# Ip259 Ribosome biogenesis protein NSA2 homolog in Drosophila melanogaster [O76994]

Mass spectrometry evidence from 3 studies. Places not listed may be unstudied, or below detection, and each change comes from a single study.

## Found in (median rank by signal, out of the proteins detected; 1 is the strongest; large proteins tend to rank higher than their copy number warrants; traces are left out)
prepupa	#4300 of 6900 (1 study)

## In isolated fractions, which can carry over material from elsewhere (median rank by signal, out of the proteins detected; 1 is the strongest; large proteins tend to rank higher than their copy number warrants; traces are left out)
L2-4 cells, final pellet	#980 of 3300 (1 study)

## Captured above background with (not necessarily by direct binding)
anti-FLAG pull-downs from Drosophila melanogaster ovaries | H2A.Z-FlagHA pull-down vs control pull-down | 6.3× (n=3)